# Prostaglandin reductase 1 (Ptgr1), Mus musculus [Q91YR9] (entries 1 to 173 of 347)

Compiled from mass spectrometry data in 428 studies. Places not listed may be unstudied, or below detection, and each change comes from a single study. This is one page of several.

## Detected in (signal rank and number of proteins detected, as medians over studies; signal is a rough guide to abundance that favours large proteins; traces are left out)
* stomach; #170 of 7700 (3 studies, 120 to 180)
* tear fluid; #72 of 1300 (2 studies, 59 to 86)
* cornea; #82 of 1000 (2 studies, 75 to 89)
* preosteoclasts; #250 of 5600 (1 study)
* cornea (Mus musculus with Homo sapiens); #110 of 830 (1 study)
* blood myeloid cells; #340 of 6000 (1 study)
* Hoxb8-derived macrophages; #330 of 5100 (2 studies, 300 to 360)
* Hoxb8-derived neutrophils; #300 of 3900 (1 study)
* bone marrow neutrophils; #300 of 3700 (4 studies, 220 to 640)
* bone marrow pro/pre-B cells; #330 of 4200 (1 study)
* lung neutrophils; #330 of 4000 (2 studies, 300 to 360)
* Paneth cells; #360 of 4600 (1 study)
* Paneth cells (Mus musculus with Salmonella enterica); #360 of 4600 (1 study)
* testis; #390 of 5200 (9 studies, middle half 330 to 450)
* reticulocytes; #280 of 2500 (1 study)
* saliva; #300 of 2700 (1 study)
* gastric epithelial cells; #420 of 4400 (1 study)
* intestinal organoids; #470 of 4600 (3 studies, 390 to 730)
* E0771 cells; #570 of 6000 (1 study)
* monocytic MDSCs; #330 of 1900 (1 study)
* Hepa 1-6 cells; #620 of 6100 (2 studies, 590 to 640)
* C2C12 cells; #620 of 6100 (2 studies, 560 to 680)
* visceral adipose tissue; #780 of 8700 (1 study)
* alveolar type 2 cells; #530 of 3700 (1 study)
* calvarial osteoblasts; #620 of 4800 (1 study)
* LLC cells; #680 of 5500 (1 study)
* synovial fluid; #410 of 2000 (1 study)
* intestine; #730 of 6000 (4 studies, 220 to 3000)
* prostate; #550 of 3100 (2 studies, 470 to 640)
* bone marrow-derived macrophages; #600 of 3600 (13 studies, middle half 550 to 720)
* macrophages; #780 of 5500 (2 studies, 460 to 1100)
* jejunum; #780 of 5400 (3 studies, 710 to 1400)
* C2C12 myoblasts; #440 of 1700 (1 study)
* bone marrow-derived dendritic cells (Mus musculus with Murine coronavirus); #550 of 2600 (1 study)
* spinal cord macrophages; #1000 of 8400 (1 study)
* pancreatic cancer organoids; #780 of 5100 (1 study)
* type II pneumocytes; #450 of 1600 (1 study)
* subcutaneous adipose tissue; #1000 of 8700 (1 study)
* calvaria; #760 of 4600 (1 study)
* reprogrammed hepatocytes; #700 of 3800 (1 study)
* AML cells; #860 of 5600 (1 study)
* lineage-negative bone marrow cells; #740 of 4000 (1 study)
* bone marrow monocytes; #760 of 4100 (1 study)
* Y1 cells; #690 of 3400 (1 study)
* small intestine; #920 of 6000 (2 studies, 730 to 1100)
* MH22a cells; #960 of 6300 (1 study)
* sperm; #820 of 4600 (2 studies, 460 to 1200)
* large intestine; #1000 of 7300 (1 study)
* NIH-3T3 cells; #840 of 4600 (8 studies, middle half 440 to 920)
* C2C12 myotubes; #760 of 3700 (4 studies, 480 to 3300)
* bone marrow-derived macrophages (Mus musculus with Mycobacterium avium); #590 of 2100 (1 study)
* lung fibroblasts; #1100 of 7100 (1 study)
* oocytes and preimplantation embryos; #660 of 2600 (1 study)
* primary myoblasts; #920 of 5000 (2 studies, 830 to 1000)
* forearm bone; #1000 of 6400 (1 study)
* bone marrow; #880 of 4400 (4 studies, 600 to 1100)
* Hoxb8 progenitor cells; #910 of 4800 (1 study)
* pre-B cells; #720 of 3000 (2 studies, 540 to 910)
* pelvis; #1000 of 6100 (1 study)
* tenocytes; #1100 of 6200 (1 study)
* blood progenitor cells; #1200 of 8300 (1 study)
* blastocyst; #890 of 4300 (4 studies, 310 to 1000)
* bone marrow stromal cells; #380 of 800 (1 study)
* bone marrow inflammatory monocytes; #1100 of 6700 (1 study)
* femur; #1100 of 6200 (1 study)
* spermatogonia; #1100 of 5900 (2 studies, 660 to 1500)
* BV-2 cells; #1100 of 6000 (5 studies, 690 to 2800)
* thoracic aorta; #1300 of 7900 (1 study)
* cortical astrocytes; #920 of 3900 (2 studies, 590 to 1200)
* cultured microglia; #1300 of 7000 (1 study)
* seminal vesicle; #360 of 560 (1 study)
* peripheral nerve; #830 of 2900 (1 study)
* iKras PDAC cells; #1100 of 5100 (1 study)
* bone marrow-derived dendritic cells; #830 of 2900 (2 studies, 670 to 990)
* pericytes; #1100 of 5000 (1 study)
* granulosa cells; #910 of 3200 (1 study)
* paw skin; #1400 of 6900 (2 studies, 1200 to 1500)
* gonadal white adipocytes; #1400 of 7600 (1 study)
* TtT/GF cells; #750 of 2000 (1 study)
* mast cells; #1400 of 6600 (1 study)
* back skin; #1000 of 3600 (1 study)
* ileum; #1100 of 3800 (2 studies, 770 to 1300)
* MII oocytes; #1200 of 5200 (3 studies, 960 to 1500)
* pancreatic islets; #1600 of 8400 (3 studies, 1500 to 3300)
* late 2-cell embryo; #1300 of 5200 (2 studies, 970 to 1600)
* skin; #900 of 2600 (4 studies, 790 to 1000)
* morula; #1000 of 3300 (3 studies, 770 to 1100)
* ascites; #680 of 1500 (2 studies, 560 to 800)
* oocytes; #1100 of 3600 (3 studies, 800 to 1300)
* leukemia stem cells; #1400 of 6100 (2 studies, 200 to 2600)
* lung; #1300 of 5400 (20 studies, middle half 1100 to 1500)
* skin fibroblasts; #1400 of 5400 (1 study)
* spinal cord stem cell cultures; #1700 of 7700 (1 study)
* gastruloids; #1300 of 5000 (1 study)
* distal colon; #1500 of 6000 (1 study)
* round spermatids; #1400 of 5200 (1 study)
* pluripotent stem cells; #1600 of 7000 (1 study)
* trachea; #680 of 1300 (1 study)
* J774A.1 cells; #1500 of 5900 (1 study)
* immortalized macrophages; #1400 of 4900 (1 study)
* peritoneal macrophages; #1600 of 6800 (1 study)
* mammary tumor cells; #1000 of 2700 (1 study)
* late 1-cell embryo; #1400 of 5200 (2 studies, 1100 to 1800)
* BMA3.1A7 cells; #1500 of 5500 (1 study)
* Hoxb8-FL cells; #1000 of 2600 (1 study)
* colon; #1200 of 3400 (11 studies, middle half 1100 to 1500)
* preMegE bone marrow progenitors; #1300 of 4200 (1 study)
* CGR8 cells; #1600 of 6000 (1 study)
* 8-cell embryo; #920 of 1900 (4 studies, 720 to 1400)
* forepaw; #1200 of 3500 (1 study)
* urine; #760 of 1300 (2 studies, 270 to 1200)
* proximal colon; #1600 of 5900 (1 study)
* cortical cultures; #1400 of 4200 (1 study)
* fibroblasts; #1700 of 6400 (2 studies)
* IMG microglial cells; #1900 of 7700 (2 studies)
* cecum; #1400 of 4200 (1 study)
* embryonic fibroblasts; #1600 of 5500 (23 studies, middle half 1300 to 2300)
* sciatic nerve; #1600 of 5500 (6 studies, 760 to 2000)
* spleen B cells; #1700 of 5900 (2 studies, 1200 to 2200)
* metaphase II oocytes; #900 of 1600 (1 study)
* immortalized bone marrow-derived macrophages; #1400 of 3900 (4 studies, 1300 to 1900)
* cortical cultures (Mus musculus with Human alphaherpesvirus 1); #1500 of 4100 (1 study)
* spinal cord neural stem cells; #1700 of 5400 (1 study)
* cochlea; #850 of 1300 (1 study)
* back skin dermis; #1000 of 1900 (1 study)
* MPC3 cells; #1200 of 2500 (1 study)
* cerebrospinal fluid; #1100 of 2000 (2 studies, 650 to 1500)
* muscle stem cells; #1800 of 5900 (2 studies, 1400 to 2300)
* ovary; #2000 of 6900 (2 studies, 1300 to 2700)
* ear dermis; #1100 of 2000 (1 study)
* ML-1 cells; #2000 of 7000 (1 study)
* embryonic stem cells; #1700 of 5000 (24 studies, middle half 1100 to 2300)
* small intestine epithelium; #1600 of 4200 (2 studies, 1400 to 1800)
* 1-cell embryo; #1100 of 2000 (2 studies, 860 to 1400)
* hematopoietic progenitor cells; #2100 of 6600 (1 study)
* alveolar macrophages; #1600 of 4000 (1 study)
* preCFU-E bone marrow progenitors; #1700 of 4400 (1 study)
* aortic root; #1300 of 2400 (1 study)
* epididymal white adipose tissue; #1900 of 5500 (4 studies, 960 to 3800)
* pulmonary artery smooth muscle cells; #1200 of 2200 (1 study)
* colonic mucus; #1000 of 1500 (1 study)
* 2-cell embryo; #1100 of 1800 (2 studies, 890 to 1400)
* microglia; #2000 of 5600 (10 studies, middle half 1600 to 2900)
* intestinal epithelial cells; #2300 of 7300 (1 study)
* AML12 cells; #1700 of 4100 (3 studies, 1500 to 2000)
* spleen; #2100 of 6300 (12 studies, middle half 1700 to 2800)
* fetal liver HSPCs; #1700 of 3800 (1 study)
* embryo head; #2300 of 7400 (1 study)
* lung adenocarcinoma cells; #2000 of 5500 (1 study)
* thymus; #2500 of 7800 (3 studies, 1200 to 4000)
* colon epithelial cells; #2400 of 7300 (2 studies, 2300 to 2500)
* blood plasma; #1400 of 2400 (1 study)
* full-grown oocytes; #1600 of 3200 (2 studies, 1400 to 1900)
* cortical neurons; #2300 of 6200 (2 studies, 1300 to 3300)
* N9 microglia; #2300 of 6300 (1 study)
* colon (Mus musculus with Citrobacter rodentium); #2100 of 4700 (1 study)
* kidney; #2300 of 5700 (15 studies, middle half 1900 to 2800)
* MEF cells; #2200 of 5100 (1 study)
* hepatoma cells; #2900 of 8600 (1 study)
* cortico-hippocampal neurons; #1900 of 3800 (1 study)
* GT1-7 cells; #1900 of 3700 (1 study)
* peritoneal exudate cells; #2200 of 4700 (1 study)
* dorsal root ganglion; #2800 of 7900 (3 studies, 2400 to 3100)
* aorta; #2100 of 4400 (3 studies, 1700 to 2200)
* muscle satellite cells; #1700 of 2700 (1 study)
* retinal progenitor cells; #2300 of 4700 (1 study)
* RAW264.7 cells; #2400 of 5100 (4 studies, 1400 to 2800)
* muscle; #2000 of 3500 (1 study)
* lung tumor; #2600 of 5500 (1 study)
* skeletal muscle; #2900 of 6500 (3 studies, 2500 to 2900)
* somites; #3100 of 7500 (1 study)
* mIMCD3 cells; #2700 of 5400 (1 study)
* T cells; #3000 of 6800 (2 studies, 2700 to 3300)